# Proteome of dorsal (back) skin of adult Xenopus tropicalis [1-295 of 2066]

Back skin was dissected from adult western clawed frogs and extracted whole in a strong urea and thiourea buffer. It serves as ordinary, appendage-free skin for comparison with toe tips. Frog skin comprises a thin epidermis over a collagen-rich dermis that contains numerous granular and mucous glands.

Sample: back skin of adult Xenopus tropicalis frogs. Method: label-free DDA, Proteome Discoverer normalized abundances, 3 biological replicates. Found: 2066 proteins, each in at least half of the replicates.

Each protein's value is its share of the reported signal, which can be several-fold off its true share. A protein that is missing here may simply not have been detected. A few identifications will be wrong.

1. col1a1 Collagen, type I, alpha 1  13%
2. col1a2 Collagen type I alpha 2  13%
3. LOC116412020 Uncharacterized protein LOC116412020  9.2%
4. lgals1.2 Galectin  7.8%
5. alb Albumin  4.7%
6. krt59 Keratin 59  2%
7. LOC101735205 Uncharacterized protein LOC101735205  1.6%
8. A0A6I8SF58 Conserved secreted protein  1.4%
9. dcn Decorin  1.4%
10. col12a1 Collagen, type XII, alpha 1  1.3%
11. lum Lumican  1.3%
12. glud1 Glutamate dehydrogenase  1.1%
13. lgals1.3 Galectin  0.88%
14. hba-A Hemoglobin subunit alpha  0.83%
15. XENTR_v90029512mg Histone H4  0.81%
16. krt78.2 keratin, type II cytoskeletal  0.77%
17. col2a1 collagen alpha-1(II) chain isoform X1  0.76%
18. nrdc Nardilysin convertase  0.74%
19. LOC100498542 Alpha-tectorin-like  0.73%
20. col6a2 Collagen, type VI, alpha 2  0.62%
21. tff3.4 Uncharacterized protein tff3.4  0.56%
22. myh11 Myosin heavy chain 11  0.52%
23. hbb1 Hemoglobin subunit beta-1  0.51%
24. LOC116406955 Galectin  0.45%
25. krt57 Keratin 57  0.44%
26. flna filamin-A isoform X3  0.44%
27. myh9 myosin-9 isoform X1  0.43%
28. ptx Pentraxin  0.41%
29. col6a3 Collagen type VI alpha 3 chain  0.4%
30. vim Vim protein  0.38%
31. LOC100496148 Galectin  0.32%
32. rras RAS related  0.32%
33. ckb creatine kinase  0.32%
34. ldhb L-lactate dehydrogenase  0.29%
35. bgn Biglycan  0.29%
36. p4hb Protein disulfide-isomerase  0.28%
37. fbn1 Fibrillin-1  0.27%
38. krt53 LOC100158585 protein  0.26%
39. anxa2 Annexin  0.26%
40. LOC108646272 Uncharacterized protein LOC108646272  0.26%
41. gsn Gelsolin  0.25%
42. lgals1.1 Galectin  0.24%
43. krt17 Keratin 17  0.23%
44. acta2 Actin, alpha 2, smooth muscle, aorta  0.23%
45. gapdh Glyceraldehyde-3-phosphate dehydrogenase  0.22%
46. ak1 Adenylate kinase isoenzyme 1  0.22%
47. atp5f1b ATP synthase subunit beta  0.21%
48. lmna Lamin A/C  0.21%
49. LOC100488897 ovostatin  0.2%
50. eef1a1 Elongation factor 1-alpha  0.2%
51. tf Serotransferrin  0.2%
52. P84387 Antimicrobial peptide 1  0.2%
53. LOC100494786 protein S100-G  0.18%
54. ocm3 Parvalbumin  0.17%
55. aldh2 Aldehyde dehydrogenase 2 family (Mitochondrial)  0.17%
56. calm1 Calmodulin 1 (Phosphorylase kinase, delta)  0.17%
57. anxa1.1 Annexin  0.16%
58. fbn2 Fibrillin 2 (congenital contractural arachnodactyly)  0.16%
59. txn Thioredoxin  0.15%
60. prelp Prelp protein  0.15%
61. mdh1 Malate dehydrogenase, cytoplasmic  0.15%
62. sptan1 Spectrin, alpha, non-erythrocytic 1  0.15%
63. LOC100135198 LOC100135198 protein  0.15%
64. LOC101732059 Histone H2A  0.14%
65. atp5f1a ATP synthase subunit alpha  0.14%
66. tgfbi Transforming growth factor-beta-induced protein ig-h3  0.14%
67. actb Actin, cytoplasmic 1  0.14%
68. pura Purine-rich element-binding protein A  0.13%
69. A0A803K4J4 S_100 domain-containing protein  0.13%
70. LOC100488471 Protein-glutamine gamma-glutamyltransferase 4  0.13%
71. pfn1 Profilin  0.13%
72. XB5873751 LOC100127826 protein  0.13%
73. dstn Destrin, actin depolymerizing factor  0.13%
74. dsp Desmoplakin  0.12%
75. rdd3 chymotrypsin inhibitor-like  0.12%
76. LOC116407754 Xenoxin-1  0.12%
77. hba-l8 Hemoglobin subunit alpha-3  0.12%
78. P84383 Antimicrobial peptide 3  0.12%
79. tnc Tenascin C  0.12%
80. adh4 Alcohol dehydrogenase 2  0.11%
81. serpinb5 Serpin B5  0.11%
82. tktl2 Transketolase  0.11%
83. hspd1 60 kDa heat shock protein, mitochondrial  0.11%
84. pzp Pzp protein  0.11%
85. uqcrc1 cytochrome b-c1 complex subunit 1, mitochondrial isoform X1  0.11%
86. tpi1 Triosephosphate isomerase  0.11%
87. eno1 phosphopyruvate hydratase  0.11%
88. HBA-L4 alpha Globin larval-4  0.11%
89. nme2 Nucleoside diphosphate kinase  0.1%
90. krt7 Keratin 7  0.1%
91. copb1 Coatomer subunit beta  0.1%
92. rprd1b regulation of nuclear pre-mRNA domain-containing protein 1B isoform X1  0.1%
93. dpt Dermatopontin  0.099%
94. cpne1 Copine I  0.098%
95. prdx1 Peroxiredoxin-1  0.098%
96. msn Moesin  0.098%
97. eef2.1 Eukaryotic translation elongation factor 2  0.098%
98. P84384 Antimicrobial peptide 4  0.096%
99. ctsh Cathepsin H  0.096%
100. krt8.1 Keratin 8  0.095%
101. sptbn1 Spectrin beta chain  0.094%
102. cd59 CD59 glycoprotein  0.093%
103. fgb Fibrinogen beta chain  0.093%
104. XENTR_v90026289mg Transitional endoplasmic reticulum ATPase  0.091%
105. fga Fibrinogen alpha chain  0.091%
106. rpsa 40S ribosomal protein SA  0.088%
107. krt78.5 keratin, type II cytoskeletal I  0.086%
108. serpina3k-prov Serpina3k-prov protein  0.085%
109. serpina1 alpha-1-antitrypsin isoform X1  0.083%
110. tgm3l.1 Transglutaminase 3-like, gene 1  0.083%
111. stat5b Signal transducer and activator of transcription  0.083%
112. ywhaz 14-3-3 protein zeta  0.083%
113. LOC101731595 Calpain 8 gene 5  0.082%
114. jup Junction plakoglobin  0.082%
115. apob apolipoprotein B-100  0.079%
116. XB5740036 Uncharacterized XB5740036  0.079%
117. rplp0 60S acidic ribosomal protein P0  0.078%
118. pdia3 Protein disulfide-isomerase  0.077%
119. rack1 Guanine nucleotide binding protein (G protein), beta polypeptide  0.076%
120. LOC100496379 Ficolin-1-B  0.075%
121. cirbp Cold-inducible RNA-binding protein  0.075%
122. cltc Clathrin heavy chain  0.075%
123. mdh2 Malate dehydrogenase  0.074%
124. eif5a Eukaryotic translation initiation factor 5A  0.074%
125. s100a11 S100 calcium binding protein A11  0.073%
126. itih3 inter-alpha-trypsin inhibitor heavy chain H3  0.073%
127. actn4 Actinin alpha 4  0.07%
128. agl Glycogen debranching enzyme  0.07%
129. hspa5 78 kDa glucose-regulated protein  0.069%
130. LOC100498318 Cystatin-like  0.069%
131. krt12.6 keratin, type I cytoskeletal 47 kDa isoform X1  0.069%
132. tkt MGC107778 protein  0.068%
133. gstt1 glutathione transferase  0.066%
134. tagln2 Transgelin  0.066%
135. tgm3l.7 Transglutaminase 3 like, gene 7  0.065%
136. LOC100486352 Uncharacterized protein LOC100486352  0.064%
137. aldob Fructose-bisphosphate aldolase  0.062%
138. tmed6 Parvalbumin  0.062%
139. sae1 SUMO-activating enzyme subunit 1  0.062%
140. got1 Aspartate aminotransferase  0.061%
141. actn1 alpha-actinin-1 isoform X1  0.061%
142. psmb6 Proteasome subunit beta  0.061%
143. pls3 Plastin 3 (T isoform)  0.06%
144. cp Ceruloplasmin (ferroxidase)  0.059%
145. rpl34 60S ribosomal protein L34  0.059%
146. actg1 Actin, cytoplasmic 2  0.059%
147. anxa7 Annexin  0.059%
148. sec61a1 Sec61 alpha 1 subunit (S. cerevisiae)  0.059%
149. LOC101732696 xenoxin-1 isoform X1  0.058%
150. tln1 Talin 1  0.058%
151. serpinh1 Serpin H1  0.058%
152. rtf2 Inter-alpha-trypsin inhibitor heavy chain 2  0.058%
153. tagln Transgelin  0.057%
154. LOC101730581 calpain-8  0.056%
155. iqgap1 IQ motif-containing GTPase-activating protein 1  0.056%
156. wdr1 WD repeat-containing protein 1  0.056%
157. fam171a2 Fibrinogen gamma chain  0.055%
158. vdac2 Voltage-dependent anion-selective channel protein 2  0.055%
159. ckm creatine kinase  0.055%
160. krt78.7 Keratin 78, gene 6  0.054%
161. LOC116407649 xenoxin-1-like  0.054%
162. A0A6I8PXR6 Ig-like domain-containing protein  0.054%
163. serpinb11 Serpin peptidase inhibitor, clade B (ovalbumin), member 11  0.053%
164. ocm4.1 Parvalbumin  0.052%
165. usp5 Ubiquitin carboxyl-terminal hydrolase  0.052%
166. clic1 Chloride intracellular channel protein  0.052%
167. aldoa Fructose-bisphosphate aldolase  0.051%
168. cndp2 CNDP dipeptidase 2 (Metallopeptidase M20 family)  0.051%
169. krt78.6 keratin, type II cytoskeletal I  0.051%
170. krt55 Keratin 13  0.051%
171. rnf112 Ring finger protein 112  0.051%
172. uba1 E1 ubiquitin-activating enzyme  0.051%
173. serpinc1 Antithrombin-III  0.049%
174. hdlbp High density lipoprotein binding protein (vigilin)  0.049%
175. vat1 Vesicle amine transport 1  0.049%
176. ckap4 Cytoskeleton-associated protein 4  0.049%
177. A0A6I8T035 Prostaglandin reductase 1  0.048%
178. calr Calreticulin  0.048%
179. lgals4.2 Galectin  0.048%
180. psmd1 26S proteasome non-ATPase regulatory subunit 1  0.047%
181. fzd6 Annexin  0.047%
182. atp5mf ATP synthase subunit f, mitochondrial  0.047%
183. rpl4 60S ribosomal protein L4  0.046%
184. cep20 Dihydropyrimidinase-related protein 3  0.046%
185. hrg Hrg protein  0.046%
186. vcl Vinculin  0.046%
187. rps12 40S ribosomal protein S12  0.046%
188. hsp90b1 Heat shock protein 90kDa beta (Grp94), member 1  0.046%
189. edc4 Enhancer of mRNA-decapping protein 4  0.045%
190. myl9 LOC100124811 protein  0.045%
191. itgb4 Integrin beta  0.045%
192. cnn1 Calponin  0.045%
193. ywhae 14-3-3 protein epsilon  0.044%
194. anxa6 Annexin  0.044%
195. aldh7a1 aldehyde dehydrogenase (NAD(+))  0.044%
196. myl1 Myl1 protein  0.044%
197. hspa8 Heat shock protein family A (Hsp70) member 8  0.043%
198. lta4h Leukotriene A4 hydrolase  0.043%
199. mvp Major vault protein  0.043%
200. A0A6I8PVP6 TGc domain-containing protein  0.043%
201. mpz Myelin protein P0  0.043%
202. rps4x 40S ribosomal protein S4  0.043%
203. hspg2 Heparan sulfate proteoglycan 2  0.042%
204. LOC548403 Catalase  0.042%
205. krt5.4 Krt5.4 protein  0.042%
206. rpl6 60S ribosomal protein L6  0.042%
207. eif3i Eukaryotic translation initiation factor 3 subunit I  0.042%
208. ephx2 Epoxide hydrolase 2, cytoplasmic  0.042%
209. LOC116407694 Uncharacterized protein LOC116407694  0.041%
210. snd1 Staphylococcal nuclease domain-containing protein  0.041%
211. LOC100496020 Scinderin  0.041%
212. fap Dipeptidyl-peptidase 4  0.041%
213. XENTR_v90030884mg Actin-related protein 3  0.041%
214. prdx4 Peroxiredoxin 4  0.041%
215. cap1 Adenylyl cyclase-associated protein 1  0.04%
216. rps2 40S ribosomal protein S2  0.04%
217. slc25a3 Phosphate carrier protein, mitochondrial  0.04%
218. nek6 Scinderin  0.04%
219. prdx6 Peroxiredoxin-6  0.039%
220. myh10 Myosin, heavy chain 10, non-muscle  0.039%
221. cavin1 MGC89141 protein  0.039%
222. cct2 T-complex protein 1 subunit beta  0.039%
223. A0A6I8R649 Cecropin-D  0.039%
224. fabp4 Fatty acid-binding protein, adipocyte  0.039%
225. nans N-acetylneuraminate synthase  0.039%
226. pgk1 Phosphoglycerate kinase  0.039%
227. got2 Aspartate aminotransferase, mitochondrial  0.038%
228. tpt1 Translationally-controlled tumor protein homolog  0.038%
229. lgals3 Galectin  0.038%
230. pygl Alpha-1,4 glucan phosphorylase  0.038%
231. ywhab 14-3-3 protein beta/alpha  0.038%
232. rpl3 60S ribosomal protein L3  0.038%
233. etf1 Eukaryotic peptide chain release factor subunit 1  0.037%
234. nucb1 Nucleobindin-1  0.037%
235. ehd2 EH domain-containing 2  0.037%
236. txndc5 protein disulfide-isomerase  0.037%
237. aco2 Aconitate hydratase, mitochondrial  0.036%
238. muc19 mucin-19  0.036%
239. tubb Tubulin beta chain  0.036%
240. selenbp1 Methanethiol oxidase  0.036%
241. pc.1 Pyruvate carboxylase  0.036%
242. lamc1 Laminin subunit gamma-1  0.036%
243. LOC101730710 Glutathione S-transferase  0.036%
244. qdpr Quinoid dihydropteridine reductase  0.035%
245. dsg1 Desmoglein 1  0.035%
246. gdi2 Rab GDP dissociation inhibitor  0.035%
247. tuba3c Tubulin alpha chain  0.035%
248. hspa4 Heat shock 70 kDa protein 4  0.035%
249. ddt D-dopachrome decarboxylase  0.034%
250. A0A6I8SAZ4 PDZ domain-containing protein  0.034%
251. A0A6I8PNH6 Dynein cytoplasmic 1 heavy chain 1  0.034%
252. apoa1 apolipoprotein A-I isoform X1  0.034%
253. xnf7 Nuclear factor 7  0.034%
254. eef1g Eukaryotic translation elongation factor 1 gamma  0.033%
255. LOC116407951 keratin-3, type I cytoskeletal 51 kDa-like  0.033%
256. trim29 tripartite motif-containing protein 29 isoform X2  0.033%
257. acsl6 Crystallin lambda 1  0.033%
258. rps3a Small ribosomal subunit protein eS1  0.033%
259. pnp Purine nucleoside phosphorylase  0.032%
260. ywhaq 14-3-3 protein theta  0.032%
261. hpd 4-hydroxyphenylpyruvate dioxygenase  0.032%
262. gpt alanine transaminase  0.032%
263. aldoc Fructose-bisphosphate aldolase  0.032%
264. taldo1 Transaldolase  0.032%
265. akr1a1 Aldo-keto reductase family 1 member A1  0.032%
266. ankle1 Otolin 1  0.031%
267. hsp90ab1 Heat shock protein 90kDa alpha (Cytosolic), class B member 1  0.031%
268. rpn1 Dolichyl-diphosphooligosaccharide--protein glycosyltransferase subunit 1  0.031%
269. shmt2 Serine hydroxymethyltransferase  0.031%
270. A0A803J2G3 Cystatin domain-containing protein  0.031%
271. cct4 T-complex protein 1 subunit delta  0.03%
272. A0A803J5W4 phosphopyruvate hydratase  0.03%
273. rpl15 Ribosomal protein L15  0.03%
274. col5a2 Collagen, type V, alpha 2  0.03%
275. mylk myosin light chain kinase, smooth muscle isoform X4  0.03%
276. hspa2 Heat shock protein family A (Hsp70) member 2  0.03%
277. park7 protein deglycase  0.03%
278. ncl Nucleolin  0.03%
279. flnb filamin-B isoform X5  0.03%
280. atp2a3 Calcium-transporting ATPase  0.03%
281. myo1c Myosin IC  0.03%
282. sh3bgrl SH3 domain-binding glutamic acid-rich-like protein  0.03%
283. nmral1 NmrA-like family domain containing 1  0.029%
284. cs Citrate synthase  0.029%
285. vdac1 Voltage-dependent anion-selective channel protein 1  0.029%
286. A0A803JXB9 Peptidyl-prolyl cis-trans isomerase  0.029%
287. aldh9a1 4-trimethylaminobutyraldehyde dehydrogenase  0.029%
288. npepps Aminopeptidase  0.029%
289. rps7 40S ribosomal protein S7  0.029%
290. col3a1 Collagen, type III, alpha 1 (Ehlers-Danlos syndrome type IV, autosomal dominant)  0.029%
291. sod1 Superoxide dismutase [Cu-Zn]  0.029%
292. rpl7a 60S ribosomal protein L7a  0.029%
293. olfml3 Olfactomedin-like protein 3  0.029%
294. fetub Fetuin-B  0.029%
295. ahcy Adenosylhomocysteinase  0.029%

Type I collagen chains lead the list, and dermal proteoglycans such as decorin and lumican are also abundant, which reflects the thick dermis. Several galectins are highly ranked. Smooth-muscle myosin (myh11) and smooth-muscle actin are also present, consistent with the contractile layers around frog skin glands and with vessels.